Title: psbE (Cytochrome b559 subunit alpha), Chlamydomonas reinhardtii

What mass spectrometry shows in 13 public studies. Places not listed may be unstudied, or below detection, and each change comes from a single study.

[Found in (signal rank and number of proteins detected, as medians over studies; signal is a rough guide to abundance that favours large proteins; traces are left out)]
cultured cells	no. 120 of 2400 (10 studies, middle half 37 to 310)

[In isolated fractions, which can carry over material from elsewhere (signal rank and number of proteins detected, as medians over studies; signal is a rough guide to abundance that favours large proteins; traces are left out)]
thylakoids, BN-PAGE gel region	no. 7 of 820 (1 study)
cultured cells, thylakoids	no. 26 of 2200 (1 study)
chloroplasts, thylakoid membranes	no. 34 of 380 (1 study)
cultured cells, membranes	no. 190 of 1800 (1 study)

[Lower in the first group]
high light for 24 h vs normal light — Chlamydomonas reinhardtii cells grown photoautotrophically in TP medium (strains CC-124, CC-125 and CC-4375 IFT46::YFP) — 2.3-fold (n=12)